Small molecules identified in tempeh, a fermented soybean food, by LC-MS/MS

Tempeh is made by fermenting cooked soybeans with Rhizopus moulds, which bind the beans into a cake. Frozen samples were extracted with ethanol and analysed by reverse-phase liquid chromatography with positive-mode tandem mass spectrometry. Compounds were named by matching fragment spectra to libraries.

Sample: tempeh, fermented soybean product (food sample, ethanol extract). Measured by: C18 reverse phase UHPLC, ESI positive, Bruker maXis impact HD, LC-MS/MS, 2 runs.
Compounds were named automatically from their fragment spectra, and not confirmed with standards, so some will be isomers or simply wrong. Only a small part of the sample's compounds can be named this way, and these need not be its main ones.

{"compound": "Phenylalanine", "runs found in": "2/2"}
{"compound": "Tryptophan", "runs found in": "2/2"}
{"compound": "Tyrosine", "runs found in": "2/2"}
{"compound": "12-Hydroxyjasmonic acid", "runs found in": "1/2"}
{"compound": "Adenine", "runs found in": "1/2"}
{"compound": "Histidine", "runs found in": "1/2"}
{"compound": "N-Acetyltryptophan", "runs found in": "1/2"}
{"compound": "N6-Succinyladenosine", "runs found in": "1/2"}
{"compound": "pyroGlu-Pro", "runs found in": "1/2"}
{"compound": "Syringic acid", "runs found in": "1/2"}
{"compound": "Tetrahydroharman-3-carboxylic acid", "runs found in": "1/2"}
{"compound": "Tyrosyl-Valine", "runs found in": "1/2"}
{"compound": "Xanthurenic acid", "runs found in": "1/2"}

Tryptophan metabolites are prominent: xanthurenic acid, N-acetyltryptophan and a tetrahydro-beta-carboline. Small peptides such as tyrosyl-valine and pyroglutamyl-proline point to protein breakdown during fermentation.